# TG 55:2

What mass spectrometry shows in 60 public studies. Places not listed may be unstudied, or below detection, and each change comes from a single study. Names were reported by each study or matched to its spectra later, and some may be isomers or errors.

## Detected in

  blood plasma (Homo sapiens): 12 studies
  blood serum (Homo sapiens): 5 studies
  liver (Mus musculus): 5 studies
  subcutaneous adipose tissue (Homo sapiens): 3 studies
  sciatic nerve (Mus musculus): 3 studies
  blood plasma (Mus musculus): 3 studies
  blood plasma (Rattus norvegicus): 3 studies
  visceral adipose tissue (Homo sapiens): 2 studies
  Huh-7 Lok cells (Homo sapiens): 2 studies
  liver (Homo sapiens): 2 studies
  feces (Homo sapiens): 2 studies
  cecal contents (Mus musculus): 2 studies
  lung airways (Mus musculus): 2 studies
  eggs (Aedes albopictus): 1 study
  bulb (Allium sativum): 1 study
  seed (Arabidopsis thaliana): 1 study
  head (Drosophila melanogaster): 1 study
  adipocytes (Homo sapiens): 1 study
  Huh7 cells (Homo sapiens): 1 study
  K562 cells (Homo sapiens): 1 study
  prostate (Homo sapiens): 1 study
  22Rv1 cells (Homo sapiens): 1 study
  HCT116 cells (Homo sapiens): 1 study
  intestinal lumen (Homo sapiens): 1 study
  stool (Homo sapiens): 1 study
  thyroid (Homo sapiens): 1 study
  Hep3B cells (Homo sapiens): 1 study
  dorsal root ganglion (Mus musculus): 1 study
  epididymal adipose tissue (Mus musculus): 1 study
  skeletal muscle (Mus musculus): 1 study
  cecum (Mus musculus): 1 study
  cecum (Mus musculus with Bacteroides thetaiotaomicron): 1 study
  kidney (Mus musculus): 1 study
  heart (Mus musculus): 1 study
  inguinal adipose tissue (Mus musculus): 1 study
  perigonadal adipose tissue (Mus musculus): 1 study
  MC38 tumor (Mus musculus): 1 study
  visceral adipose tissue (Mus musculus): 1 study
  portal vein plasma (Mus musculus): 1 study
  supraspinatus muscle (Rattus norvegicus): 1 study
  colon (Rattus norvegicus): 1 study
  intestinal neoplasm (Rattus norvegicus): 1 study
  liver (Rattus norvegicus): 1 study
  blood serum (Rattus norvegicus): 1 study
  kidney (Rattus norvegicus): 1 study
  lung (Rattus norvegicus): 1 study
  fruit (Solanum lycopersicum): 1 study

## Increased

  after meal vs before meal, control low-fat diet [blood plasma of rats fed a low-fat control diet]: 2.4× (n=10)
  after meal vs before meal, high-fat diet [blood plasma of rats fed a high-fat diet]: 2.3× (n=10)
  high-fat diet vs low-fat control diet, before meal [blood plasma of rats fed a high-fat diet vs blood plasma of rats fed a low-fat control diet]: 2× (n=10)
  high-fat diet vs low-fat control diet, after meal [blood plasma of rats fed a high-fat diet vs blood plasma of rats fed a low-fat control diet]: 1.9× (n=10)
  high-fat diet vs control diet, at 16 weeks [dorsal root ganglia of male C57BL/6 mice]: 3.2× (n=10)
  high-fat diet vs control diet, at 24 weeks [dorsal root ganglia of male C57BL/6 mice]: 2.8× (n=10)
  vegan diet vs omnivore diet [stool of healthy adult volunteers]: 5.6× (n=8)
  outer layer of 3D spheroid vs 2D monolayer [human HCT 116 colon carcinoma cells]: 8.7× (n=4)
  oleic acid (24 h) vs basal medium, in wild-type PNPLA3 cells [human Hep3B cells expressing wild-type PNPLA3]: 1.7× (n=12)
  1000 nM methotrexate (24 h) vs vehicle [human K562 cells]: 2.9× (n=10)
  high-fat diet for mother and offspring vs control diet for both [liver of adult male C57BL/6 mice]: 12× (n=4)
  60 days after rotator cuff tear vs before tear [left supraspinatus muscle of rats]: 4.1× (n=5)

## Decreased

  resistant starch diet vs control starch diet [blood plasma of rats]: 1.6× (n=7)
  high-fat diet vs control diet, at 16 weeks [blood plasma of male C57BL/6 mice]: 2× (n=10)
  vegan diet vs omnivore diet, day 5 [blood plasma of healthy adult volunteers]: 2.4× (n=9)
  high-fat diet (placebo water) vs chow diet [cecal contents of 129S1/SvImJ mice]: 4.4× (n=4)
  high-fat diet (placebo water) vs chow diet [cecal contents of C57BL/6J mice]: 15× (n=3)
  diet reversal to 10% fat vs continued high-fat diet, at 24 weeks [dorsal root ganglia of male C57BL/6 mice]: 2.5× (n=10)
  diet reversal to 10% fat vs continued high-fat diet, both with streptozotocin, at 24 weeks [dorsal root ganglia of male C57BL/6 mice]: 2.2× (n=10)
  neonatal bisphenol A vs vehicle, measured at 70 days [liver of 70-day-old male Sprague Dawley rats]: 14× (n=5)